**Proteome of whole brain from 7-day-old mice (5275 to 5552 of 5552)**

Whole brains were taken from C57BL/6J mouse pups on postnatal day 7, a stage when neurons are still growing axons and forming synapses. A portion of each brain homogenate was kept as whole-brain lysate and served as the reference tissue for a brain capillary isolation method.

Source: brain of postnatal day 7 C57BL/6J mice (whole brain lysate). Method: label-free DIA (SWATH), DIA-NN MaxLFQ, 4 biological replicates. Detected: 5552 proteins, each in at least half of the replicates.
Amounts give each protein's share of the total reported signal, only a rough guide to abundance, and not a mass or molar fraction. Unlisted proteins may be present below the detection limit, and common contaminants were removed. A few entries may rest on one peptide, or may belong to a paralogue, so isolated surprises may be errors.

| symbol | accession | description | share (ppm) | found in |
| --- | --- | --- | --- | --- |
| Limd2 | Q8BGB5 | LIM domain-containing protein 2 | 4.9 | 3/4 |
| Mospd1 | Q8VEL0 | Motile sperm domain-containing protein 1 | 4.9 | 2/4 |
| Nkiras1 | Q8CEC5 | NF-kappa-B inhibitor-interacting Ras-like protein 1 | 4.9 | 4/4 |
| Chd7 | A2AJK6 | Chromodomain-helicase-DNA-binding protein 7 | 4.8 | 4/4 |
| Rnf213 | E9Q555 | E3 ubiquitin-protein ligase RNF213 | 4.8 | 4/4 |
| Ube3b | Q9ES34 | Ubiquitin-protein ligase E3B | 4.8 | 4/4 |
| Adgrl4 | Q923X1 | Adhesion G protein-coupled receptor L4 | 4.8 | 2/4 |
| Coa6 | Q8BGD8 | Cytochrome c oxidase assembly factor 6 homolog | 4.8 | 4/4 |
| Cdkn2aip | Q8BI72 | CDKN2A-interacting protein | 4.8 | 4/4 |
| Mfsd5 | Q921Y4 | Molybdate-anion transporter | 4.8 | 4/4 |
| Arhgap12 | Q8C0D4 | Rho GTPase-activating protein 12 | 4.8 | 3/4 |
| Alg3 | Q8K2A8 | Dol-P-Man:Man(5)GlcNAc(2)-PP-Dol alpha-1,3-mannosyltransferase | 4.8 | 4/4 |
| Cavin2 | Q63918 | Caveolae-associated protein 2 | 4.8 | 2/4 |
| Cyp4f13 | Q99N17 | Cytochrome P450 CYP4F16 | 4.7 | 4/4 |
| Thoc7 | Q7TMY4 | THO complex subunit 7 homolog | 4.7 | 4/4 |
| Ccdc50 | Q810U5 | Coiled-coil domain-containing protein 50 | 4.7 | 3/4 |
| Stk11ip | Q3TAA7 | Serine/threonine-protein kinase 11-interacting protein | 4.7 | 4/4 |
| Gdpgp1 | Q3TLS3 | GDP-D-glucose phosphorylase 1 | 4.6 | 4/4 |
| Htra1 | Q9R118 | Serine protease HTRA1 | 4.6 | 4/4 |
| Csf1r | P09581 | Macrophage colony-stimulating factor 1 receptor | 4.6 | 4/4 |
| Ptprn | Q60673 | Receptor-type tyrosine-protein phosphatase-like N | 4.6 | 4/4 |
| Sh2b2 | Q9JID9 | SH2B adapter protein 2 | 4.6 | 3/4 |
| Rnf121 | Q8R1Z9 | E3 ubiquitin ligase Rnf121 | 4.6 | 4/4 |
| Cenpc | P49452 | Centromere protein C | 4.6 | 2/4 |
| Asap1 | Q9QWY8 | Arf-GAP with SH3 domain, ANK repeat and PH domain-containing protein 1 | 4.6 | 4/4 |
| Grb10 | Q60760 | Growth factor receptor-bound protein 10 | 4.5 | 4/4 |
| Elapor1 | A2AFS3 | Endosome/lysosome-associated apoptosis and autophagy regulator 1 | 4.5 | 3/4 |
| Rasgrf1 | P27671 | Ras-specific guanine nucleotide-releasing factor 1 | 4.5 | 4/4 |
| P3h1 | Q3V1T4 | Prolyl 3-hydroxylase 1 | 4.5 | 4/4 |
| Mthfd2l | D3YZG8 | Bifunctional methylenetetrahydrofolate dehydrogenase/cyclohydrolase 2, mitochondrial | 4.5 | 4/4 |
| Ppp1r8 | Q8R3G1 | Nuclear inhibitor of protein phosphatase 1 | 4.5 | 4/4 |
| Slc30a6 | Q8BJM5 | Zinc transporter 6 | 4.5 | 3/4 |
| Trim33 | Q99PP7 | E3 ubiquitin-protein ligase TRIM33 | 4.5 | 4/4 |
| Smim11 | Q99J19 | Small integral membrane protein 11 | 4.5 | 3/4 |
| Safb2 | Q80YR5 | Scaffold attachment factor B2 | 4.5 | 3/4 |
| Entpd3 | Q8BFW6 | Ectonucleoside triphosphate diphosphohydrolase 3 | 4.4 | 2/4 |
| Samd4b | Q80XS6 | Protein Smaug homolog 2 | 4.4 | 2/4 |
| Tmtc4 | Q8BG19 | Protein O-mannosyl-transferase TMTC4 | 4.4 | 4/4 |
| Zfand2b | Q91X58 | AN1-type zinc finger protein 2B | 4.4 | 4/4 |
| Cpeb3/Cpeb2 | Q7TN99 | Cytoplasmic polyadenylation element-binding protein 3 | 4.4 | 4/4 |
| Ndufa4l2 | Q4FZG9 | NADH dehydrogenase [ubiquinone] 1 alpha subcomplex subunit 4-like 2 | 4.4 | 2/4 |
| Ext2 | P70428 | Exostosin-2 | 4.3 | 2/4 |
| Paox | Q8C0L6 | Peroxisomal N(1)-acetyl-spermine/spermidine oxidase | 4.3 | 4/4 |
| Lef1/Tcf7/Tcf7l2/… | P27782 | Lymphoid enhancer-binding factor 1 | 4.3 | 2/4 |
| Ltn1 | Q6A009 | E3 ubiquitin-protein ligase listerin | 4.3 | 4/4 |
| Igf2bp2 | Q5SF07 | Insulin-like growth factor 2 mRNA-binding protein 2 | 4.3 | 3/4 |
| Cx3cl1 | O35188 | Fractalkine | 4.3 | 4/4 |
| Tpgs2 | Q66JT5 | Tubulin polyglutamylase complex subunit 2 | 4.2 | 4/4 |
| Nup214 | Q80U93 | Nuclear pore complex protein Nup214 | 4.2 | 2/4 |
| Pvr | Q8K094 | Poliovirus receptor | 4.2 | 3/4 |
| Enpp4 | Q8BTJ4 | Bis(5'-adenosyl)-triphosphatase enpp4 | 4.2 | 4/4 |
| Rasal2 | E9PW37 | RAS protein activator-like 2 | 4.2 | 4/4 |
| Gtf3c5 | Q8R2T8 | General transcription factor 3C polypeptide 5 | 4.2 | 3/4 |
| Fn3krp | Q8K274 | Ketosamine-3-kinase | 4.2 | 4/4 |
| Fstl1 | Q62356 | Follistatin-related protein 1 | 4.2 | 3/4 |
| Exosc1 | Q9DAA6 | Exosome complex component CSL4 | 4.2 | 4/4 |
| Terf2 | O35144 | Telomeric repeat-binding factor 2 | 4.2 | 3/4 |
| Myo10 | F8VQB6 | Unconventional myosin-X | 4.1 | 3/4 |
| Erbb4 | Q61527 | Receptor tyrosine-protein kinase erbB-4 | 4.1 | 3/4 |
| Rfc2 | Q9WUK4 | Replication factor C subunit 2 | 4.1 | 2/4 |
| Gemin4 | Q6P6L6 | Gem (Nuclear organelle) associated protein 4 | 4.1 | 4/4 |
| Soat1 | Q61263 | Sterol O-acyltransferase 1 | 4.1 | 3/4 |
| Pnisr | A2AJT4 | Arginine/serine-rich protein PNISR | 4.1 | 4/4 |
| Dhx8 | A2A4P0 | ATP-dependent RNA helicase DHX8 | 4.1 | 4/4 |
| Hacl1 | Q9QXE0 | 2-hydroxyacyl-CoA lyase 1 | 4.1 | 4/4 |
| Ftsj3 | Q9DBE9 | pre-rRNA 2'-O-ribose RNA methyltransferase FTSJ3 | 4 | 4/4 |
| Sfxn2 | Q925N2 | Sideroflexin-2 | 4 | 2/4 |
| Ints4 | Q8CIM8 | Integrator complex subunit 4 | 4 | 4/4 |
| Kyat3 | Q71RI9 | Kynurenine--oxoglutarate transaminase 3 | 4 | 4/4 |
| Hmbox1 | Q8BJA3 | Homeobox-containing protein 1 | 4 | 2/4 |
| Them6 | Q80ZW2 | Protein THEM6 | 4 | 4/4 |
| Rtn2 | O70622 | Reticulon-2 | 3.9 | 4/4 |
| Riox1 | Q9JJF3 | Ribosomal oxygenase 1 | 3.9 | 3/4 |
| Acvr2a | P27038 | Activin receptor type-2A | 3.9 | 2/4 |
| Pxmp4 | Q9JJW0 | Peroxisomal membrane protein 4 | 3.9 | 3/4 |
| Camkk1 | Q8VBY2 | Calcium/calmodulin-dependent protein kinase kinase 1 | 3.9 | 4/4 |
| Pold2 | O35654 | DNA polymerase delta subunit 2 | 3.8 | 4/4 |
| Ebna1bp2 | Q9D903 | Probable rRNA-processing protein EBP2 | 3.8 | 3/4 |
| Col4a5 | Q63ZW6 | Col4a5 protein | 3.8 | 2/4 |
| Fto | Q8BGW1 | Alpha-ketoglutarate-dependent dioxygenase FTO | 3.8 | 4/4 |
| Slc4a3 | P16283 | Anion exchange protein 3 | 3.8 | 4/4 |
| Tpcn1 | Q9EQJ0 | Two pore calcium channel protein 1 | 3.8 | 3/4 |
| Hpf1 | Q8CFE2 | Histone PARylation factor 1 | 3.8 | 3/4 |
| Afg1l | Q3V384 | AFG1-like ATPase | 3.8 | 3/4 |
| Tmem121b | Q99MX7 | Transmembrane protein 121B | 3.8 | 4/4 |
| Arhgef11 | Q68FM7 | Rho guanine nucleotide exchange factor (GEF) 11 | 3.7 | 3/4 |
| Ercc3 | P49135 | General transcription and DNA repair factor IIH helicase/translocase subunit XPB | 3.7 | 3/4 |
| Zeb2 | Q9R0G7 | Zinc finger E-box-binding homeobox 2 | 3.7 | 2/4 |
| Foxk2 | Q3UCQ1 | Forkhead box protein K2 | 3.7 | 4/4 |
| Homer3 | Q99JP6 | Homer protein homolog 3 | 3.7 | 2/4 |
| Zfp362 | B1ASA5 | Zinc finger protein 362 | 3.7 | 2/4 |
| Crybb1 | Q9WVJ5 | Beta-crystallin B1 | 3.6 | 3/4 |
| Fars2 | Q99M01 | Phenylalanine--tRNA ligase, mitochondrial | 3.6 | 3/4 |
| Tmem231 | Q3U284 | Transmembrane protein 231 | 3.6 | 4/4 |
| Dcp2 | Q9CYC6 | m7GpppN-mRNA hydrolase | 3.6 | 3/4 |
| Glyatl3 | E9Q5L8 | Glycine-N-acyltransferase-like protein 3 | 3.6 | 2/4 |
| Shisa7 | Q8C3Q5 | Protein shisa-7 | 3.6 | 4/4 |
| Ints2 | Q80UK8 | Integrator complex subunit 2 | 3.6 | 2/4 |
| Paqr7 | Q80ZE4 | Membrane progestin receptor alpha | 3.6 | 4/4 |
| Phyh | O35386 | Phytanoyl-CoA dioxygenase, peroxisomal | 3.6 | 4/4 |
| Adam9 | Q61072 | Disintegrin and metalloproteinase domain-containing protein 9 | 3.6 | 4/4 |
| Klhl11 | Q8CE33 | Kelch-like protein 11 | 3.5 | 4/4 |
| Tm7sf3 | Q9CRG1 | Transmembrane 7 superfamily member 3 | 3.5 | 2/4 |
| Itm2a | Q61500 | Integral membrane protein 2A | 3.5 | 3/4 |
| Pipox | Q9D826 | Peroxisomal sarcosine oxidase | 3.5 | 4/4 |
| Sema4d | O09126 | Semaphorin-4D | 3.5 | 4/4 |
| Cd180 | Q62192 | CD180 antigen | 3.5 | 4/4 |
| Spen | Q62504 | Msx2-interacting protein | 3.4 | 4/4 |
| Atp7a | Q64430 | Copper-transporting ATPase 1 | 3.4 | 2/4 |
| Hspb1 | P14602 | Heat shock protein beta-1 | 3.4 | 2/4 |
| Abcf2 | Q99LE6 | ATP-binding cassette sub-family F member 2 | 3.4 | 3/4 |
| Rpusd4 | Q9CWX4 | Pseudouridylate synthase RPUSD4, mitochondrial | 3.4 | 4/4 |
| Wdr33 | Q8K4P0 | pre-mRNA 3' end processing protein WDR33 | 3.4 | 3/4 |
| Cbln2 | Q8BGU2 | Cerebellin-2 | 3.4 | 4/4 |
| Nfxl1 | E9Q8I7 | Nuclear transcription factor, X-box-binding-like 1 | 3.4 | 3/4 |
| Zfp384 | E9Q1A5 | Zinc finger protein 384 | 3.4 | 3/4 |
| Fuom | Q8R2K1 | Fucose mutarotase | 3.4 | 3/4 |
| Ints10 | Q8K2A7 | Integrator complex subunit 10 | 3.4 | 2/4 |
| Utp11 | Q9CZJ1 | Probable U3 small nucleolar RNA-associated protein 11 | 3.3 | 2/4 |
| Ndst1 | Q3UHN9 | Bifunctional heparan sulfate N-deacetylase/N-sulfotransferase 1 | 3.3 | 2/4 |
| Rbbp5 | Q8BX09 | Retinoblastoma-binding protein 5 | 3.3 | 3/4 |
| Dipk1a | Q9D6I7 | Divergent protein kinase domain 1A | 3.3 | 4/4 |
| Uaca | Q8CGB3 | Uveal autoantigen with coiled-coil domains and ankyrin repeats | 3.3 | 2/4 |
| Snx32 | Q80ZJ7 | Sorting nexin-32 | 3.3 | 4/4 |
| Usp22 | Q5DU02 | Ubiquitin carboxyl-terminal hydrolase 22 | 3.3 | 3/4 |
| Dvl1 | P51141 | Segment polarity protein dishevelled homolog DVL-1 | 3.2 | 3/4 |
| Itga4 | Q00651 | Integrin alpha-4 | 3.2 | 3/4 |
| Arid2 | E9Q7E2 | AT-rich interactive domain-containing protein 2 | 3.2 | 3/4 |
| Cwc15 | Q9JHS9 | Spliceosome-associated protein CWC15 homolog | 3.2 | 3/4 |
| Pkn2 | Q8BWW9 | Serine/threonine-protein kinase N2 | 3.2 | 2/4 |
| Myo3b | Q1EG27 | Myosin-IIIb | 3.2 | 2/4 |
| Zic2 | Q62520 | Zinc finger protein ZIC 2 | 3.2 | 2/4 |
| Cdk12 | Q14AX6 | Cyclin-dependent kinase 12 | 3.2 | 3/4 |
| Ghdc | Q99J23 | GH3 domain-containing protein | 3.2 | 4/4 |
| Sh3bp5l | Q99LH9 | SH3 domain-binding protein 5-like | 3.1 | 4/4 |
| Trim25 | Q61510 | E3 ubiquitin/ISG15 ligase TRIM25 | 3.1 | 2/4 |
| Fzd7 | Q61090 | Frizzled-7 | 3.1 | 2/4 |
| Leprot | O89013 | Leptin receptor gene-related protein | 3.1 | 4/4 |
| Slc36a1 | Q8K4D3 | Proton-coupled amino acid transporter 1 | 3 | 4/4 |
| Cobll1 | Q3UMF0 | Cordon-bleu protein-like 1 | 3 | 2/4 |
| Ostf1 | Q62422 | Osteoclast-stimulating factor 1 | 3 | 4/4 |
| Lgals9 | O08573 | Galectin-9 | 3 | 2/4 |
| Ptprm | P28828 | Receptor-type tyrosine-protein phosphatase mu | 3 | 3/4 |
| Dennd4c | A6H8H2 | DENN domain-containing protein 4C | 3 | 4/4 |
| Cog1 | Q9Z160 | Conserved oligomeric Golgi complex subunit 1 | 3 | 3/4 |
| Mon1b | Q8BMQ8 | Vacuolar fusion protein MON1 homolog B | 3 | 4/4 |
| Igf2 | P09535 | Insulin-like growth factor 2 | 3 | 2/4 |
| Card19 | Q9D1I2 | Caspase recruitment domain-containing protein 19 | 3 | 3/4 |
| Chst2 | Q80WV3 | Carbohydrate sulfotransferase 2 | 2.9 | 4/4 |
| Tcaf2 | Q921K8 | TRPM8 channel-associated factor 2 | 2.9 | 2/4 |
| Entpd5 | Q9WUZ9 | Ectonucleoside triphosphate diphosphohydrolase 5 | 2.9 | 4/4 |
| Fras1 | Q80T14 | Extracellular matrix organizing protein FRAS1 | 2.9 | 2/4 |
| Slc25a26 | Q5U680 | Mitochondrial S-adenosylmethionine carrier protein | 2.8 | 2/4 |
| Dhrsx | Q8VBZ0 | Polyprenol dehydrogenase | 2.8 | 4/4 |
| Ints6 | Q6PCM2 | Integrator complex subunit 6 | 2.8 | 3/4 |
| Foxp1 | P58462 | Forkhead box protein P1 | 2.8 | 3/4 |
| Hmbs | P22907 | Porphobilinogen deaminase | 2.8 | 4/4 |
| Dhx38 | Q80X98 | RNA helicase | 2.7 | 4/4 |
| Npr1 | P18293 | Atrial natriuretic peptide receptor 1 | 2.7 | 2/4 |
| Zc3h4 | Q6ZPZ3 | Zinc finger CCCH domain-containing protein 4 | 2.7 | 3/4 |
| Kdr | P35918 | Vascular endothelial growth factor receptor 2 | 2.7 | 2/4 |
| Dop1b | Q3UHQ6 | Protein DOP1B | 2.7 | 4/4 |
| Akap1 | O08715 | A-kinase anchor protein 1, mitochondrial | 2.7 | 3/4 |
| Efr3a | Q8BG67 | Protein EFR3 homolog A | 2.7 | 2/4 |
| Vrk3 | Q8K3G5 | Serine/threonine-protein kinase VRK3 | 2.7 | 2/4 |
| Pigh | Q5M9N4 | Phosphatidylinositol N-acetylglucosaminyltransferase subunit H | 2.7 | 2/4 |
| Tmem131 | O70472 | Transmembrane protein 131 | 2.7 | 2/4 |
| Ints5 | Q8CHT3 | Integrator complex subunit 5 | 2.7 | 4/4 |
| Anapc7 | Q9WVM3 | Anaphase-promoting complex subunit 7 | 2.6 | 2/4 |
| Dbr1 | Q923B1 | Lariat debranching enzyme | 2.6 | 2/4 |
| Bet1 | O35623 | BET1 homolog | 2.6 | 2/4 |
| Tagln | P37804 | Transgelin | 2.6 | 2/4 |
| Krit1 | Q6S5J6 | Krev interaction trapped protein 1 | 2.6 | 4/4 |
| Tmem41b | Q8K1A5 | Transmembrane protein 41B | 2.6 | 3/4 |
| Selenos | Q9BCZ4 | Selenoprotein S | 2.6 | 2/4 |
| Uroc1 | Q8VC12 | Urocanate hydratase | 2.6 | 2/4 |
| Cd2ap | Q9JLQ0 | CD2-associated protein | 2.6 | 2/4 |
| Myo9b | Q9QY06 | Unconventional myosin-IXb | 2.5 | 2/4 |
| Slc6a12 | P31651 | Sodium- and chloride-dependent betaine transporter | 2.5 | 2/4 |
| Rnf123 | Q5XPI3 | E3 ubiquitin-protein ligase RNF123 | 2.5 | 4/4 |
| Pign | Q9R1S3 | GPI ethanolamine phosphate transferase 1 | 2.5 | 3/4 |
| Muc2 | Q80Z19 | Mucin-2 | 2.4 | 2/4 |
| Zdhhc5 | Q8VDZ4 | Palmitoyltransferase ZDHHC5 | 2.4 | 2/4 |
| Slco1a4 | Q9EP96 | Solute carrier organic anion transporter family member 1A4 | 2.4 | 2/4 |
| Urb2 | E9Q7L1 | URB2 ribosome biogenesis 2 homolog (S. cerevisiae) | 2.4 | 4/4 |
| Mpp7 | Q8BVD5 | MAGUK p55 subfamily member 7 | 2.4 | 3/4 |
| Slco2a1 | Q9EPT5 | Solute carrier organic anion transporter family member 2A1 | 2.4 | 4/4 |
| Slc36a4 | Q8CH36 | Neutral amino acid uniporter 4 | 2.3 | 3/4 |
| Rpap1 | Q80TE0 | RNA polymerase II-associated protein 1 | 2.3 | 4/4 |
| Arfrp1 | Q8BXL7 | ADP-ribosylation factor-related protein 1 | 2.3 | 4/4 |
| Exosc7 | Q9D0M0 | Exosome complex exonuclease RRP42 | 2.3 | 4/4 |
| Ccdc12 | Q8R344 | Coiled-coil domain-containing protein 12 | 2.3 | 2/4 |
| B4galt7 | Q8R087 | Beta-1,4-galactosyltransferase 7 | 2.3 | 3/4 |
| Mapk14 | P47811 | Mitogen-activated protein kinase 14 | 2.3 | 4/4 |
| Dido1 | Q8C9B9 | Death-inducer obliterator 1 | 2.2 | 3/4 |
| Pyurf | Q9D1C3 | Protein preY, mitochondrial | 2.2 | 3/4 |
| Rcor1 | Q8CFE3 | REST corepressor 1 | 2.2 | 2/4 |
| Tnrc6c/Tnrc6a | Q3UHC0 | Trinucleotide repeat-containing gene 6C protein | 2.2 | 2/4 |
| Micall2/Micall1 | Q3TN34 | MICAL-like protein 2 | 2.2 | 3/4 |
| Smarcal1 | Q8BJL0 | SWI/SNF-related matrix-associated actin-dependent regulator of chromatin subfamily A-like protein 1 | 2.2 | 2/4 |
| Enpp6 | Q8BGN3 | Glycerophosphocholine cholinephosphodiesterase ENPP6 | 2.2 | 2/4 |
| Tor1b | Q9ER41 | Torsin-1B | 2.2 | 2/4 |
| Taf6 | Q62311 | Transcription initiation factor TFIID subunit 6 | 2.2 | 2/4 |
| Ptgs1 | P22437 | Prostaglandin G/H synthase 1 | 2.1 | 2/4 |
| Pde4dip | Q80YT7 | Myomegalin | 2.1 | 4/4 |
| Dhx16 | G3X8X0 | RNA helicase | 2.1 | 4/4 |
| Uhrf1 | Q8VDF2 | E3 ubiquitin-protein ligase UHRF1 | 2.1 | 2/4 |
| Slc50a1 | Q9CXK4 | Sugar transporter SWEET1 | 2.1 | 4/4 |
| Cacna1c/Cacna1d | Q01815 | Voltage-dependent L-type calcium channel subunit alpha-1C | 2.1 | 4/4 |
| Txlna | Q6PAM1 | Alpha-taxilin | 2.1 | 4/4 |
| LRWD1 | Q8BUI3 | Leucine-rich repeat and WD repeat-containing protein 1 | 2.1 | 4/4 |
| Mphosph10 | Q810V0 | U3 small nucleolar ribonucleoprotein protein MPP10 | 2.1 | 3/4 |
| Cldn11 | Q60771 | Claudin-11 | 2 | 2/4 |
| Slc35c1 | Q8BLX4 | GDP-fucose transporter 1 | 2 | 3/4 |
| Ints8 | Q80V86 | Integrator complex subunit 8 | 2 | 2/4 |
| Pigg | D3Z3Y1 | GPI ethanolamine phosphate transferase 2 | 2 | 2/4 |
| Tcirg1 | Q9JHF5 | V-type proton ATPase subunit a | 2 | 2/4 |
| Fbln2 | P37889 | Fibulin-2 | 2 | 2/4 |
| Pigm | Q8C2R7 | GPI alpha-1,4-mannosyltransferase I, catalytic subunit | 2 | 2/4 |
| Nup50 | Q9JIH2 | Nuclear pore complex protein Nup50 | 2 | 2/4 |
| Icam1 | P13597 | Intercellular adhesion molecule 1 | 1.9 | 2/4 |
| Fndc10 | A2A9Q0 | Fibronectin type III domain-containing protein 10 | 1.9 | 3/4 |
| Rbm5 | Q91YE7 | RNA-binding protein 5 | 1.9 | 2/4 |
| Baz2a | Q91YE5 | Bromodomain adjacent to zinc finger domain protein 2A | 1.9 | 2/4 |
| Lum | P51885 | Lumican | 1.9 | 2/4 |
| Slc17a5 | Q8BN82 | Sialin | 1.9 | 3/4 |
| Hmcn2 | A2AJ76 | Hemicentin-2 | 1.9 | 2/4 |
| Arap3 | Q8R5G7 | Arf-GAP with Rho-GAP domain, ANK repeat and PH domain-containing protein 3 | 1.9 | 2/4 |
| Slc4a1 | P04919 | Band 3 anion transport protein | 1.8 | 2/4 |
| Inip | Q3TXT3 | SOSS complex subunit C | 1.8 | 2/4 |
| Mmtag2 | Q99LX5 | Multiple myeloma tumor-associated protein 2 homolog | 1.8 | 2/4 |
| Col26a1 | Q91VF6 | Collagen alpha-1(XXVI) chain | 1.8 | 2/4 |
| Trim30b | E9PVL6 | Tripartite motif-containing 30B | 1.8 | 2/4 |
| Stra6 | O70491 | Receptor for retinol uptake STRA6 | 1.7 | 3/4 |
| Notch3 | Q61982 | Neurogenic locus notch homolog protein 3 | 1.7 | 3/4 |
| Clp1 | Q99LI9 | Polyribonucleotide 5'-hydroxyl-kinase Clp1 | 1.7 | 2/4 |
| Gtpbp2 | Q3UJK4 | GTP-binding protein 2 | 1.7 | 2/4 |
| Cnot11 | Q9CWN7 | CCR4-NOT transcription complex subunit 11 | 1.6 | 2/4 |
| Rmnd1 | Q8CI78 | Required for meiotic nuclear division protein 1 homolog | 1.6 | 2/4 |
| Wtap | Q9ER69 | Pre-mRNA-splicing regulator WTAP | 1.5 | 2/4 |
| Ttn | A2ASS6 | Titin | 1.5 | 2/4 |
| Kbtbd4 | Q8R179 | Kelch repeat and BTB domain-containing protein 4 | 1.4 | 3/4 |
| Mcm3ap | Q9WUU9 | Germinal-center associated nuclear protein | 1.4 | 2/4 |
| Ddx52 | Q8K301 | Probable ATP-dependent RNA helicase DDX52 | 1.3 | 2/4 |
| Ror2 | Q9Z138 | Tyrosine-protein kinase transmembrane receptor ROR2 | 1.3 | 2/4 |
| Eral1 | Q9CZU4 | GTPase Era, mitochondrial | 1.3 | 2/4 |
| Islr | Q6GU68 | Immunoglobulin superfamily containing leucine-rich repeat protein | 1.3 | 2/4 |
| Gdpd5 | Q640M6 | Glycerophosphodiester phosphodiesterase domain-containing protein 5 | 1.2 | 2/4 |
| Tmem59 | Q9QY73 | Transmembrane protein 59 | 1.2 | 2/4 |
| Ednra | Q61614 | Endothelin-1 receptor | 1.2 | 2/4 |
| Phf12 | Q5SPL2 | PHD finger protein 12 | 1.2 | 2/4 |
| Retsat | Q64FW2 | All-trans-retinol 13,14-reductase | 1.2 | 2/4 |
| Sin3b | Q62141 | Paired amphipathic helix protein Sin3b | 1.2 | 2/4 |
| Hmgxb4 | Q80Y32 | HMG box domain-containing 4 | 1.1 | 3/4 |
| Dhx37 | Q6NZL1 | DEAH (Asp-Glu-Ala-His) box polypeptide 37 | 1.1 | 2/4 |
| Irf3 | P70671 | Interferon regulatory factor 3 | 1 | 4/4 |
| Rcl1 | Q9JJT0 | RNA 3'-terminal phosphate cyclase-like protein | 1 | 2/4 |
| Habp4 | Q9JKS5 | Intracellular hyaluronan-binding protein 4 | 1 | 2/4 |
| Cdk2ap1 | O35207 | Cyclin-dependent kinase 2-associated protein 1 | 0.93 | 3/4 |
| Atp13a5 | Q3TYU2 | Probable cation-transporting ATPase 13A5 | 0.89 | 2/4 |
| Grm4 | Q68EF4 | Metabotropic glutamate receptor 4 | 0.86 | 4/4 |
| Nelfb | Q8C4Y3 | Negative elongation factor B | 0.83 | 4/4 |
| Fam3a | Q9D8T0 | Protein FAM3A | 0.76 | 2/4 |
| Golim4 | Q8BXA1 | Golgi integral membrane protein 4 | 0.73 | 2/4 |
| Klc4 | Q9DBS5 | Kinesin light chain 4 | 0.69 | 2/4 |
| Npr3 | P70180 | Atrial natriuretic peptide receptor 3 | 0.67 | 3/4 |
| Nop9 | Q8BMC4 | Nucleolar protein 9 | 0.65 | 2/4 |
| Triobp | Q99KW3 | TRIO and F-actin-binding protein | 0.64 | 2/4 |
| Ttpal | Q9D3D0 | Alpha-tocopherol transfer protein-like | 0.59 | 2/4 |
| Rbpms | Q9WVB0 | RNA-binding protein with multiple splicing | 0.57 | 2/4 |
| Sdhaf4 | Q8BTE0 | Succinate dehydrogenase assembly factor 4, mitochondrial | 0.54 | 2/4 |
| Prkd2 | Q8BZ03 | Serine/threonine-protein kinase D2 | 0.53 | 2/4 |
| Slc19a1 | P41438 | Reduced folate transporter | 0.46 | 2/4 |
| Utp14a | Q640M1 | U3 small nucleolar RNA-associated protein 14 homolog A | 0.34 | 3/4 |
| Heph | Q9Z0Z4 | Hephaestin | 0.3 | 2/4 |
| Tns2 | Q8CGB6 | Tensin-2 | 0.29 | 2/4 |
| Sin3a | Q60520 | Paired amphipathic helix protein Sin3a | 0.22 | 2/4 |
| Ints14 | Q8R3P6 | Integrator complex subunit 14 | 0.16 | 2/4 |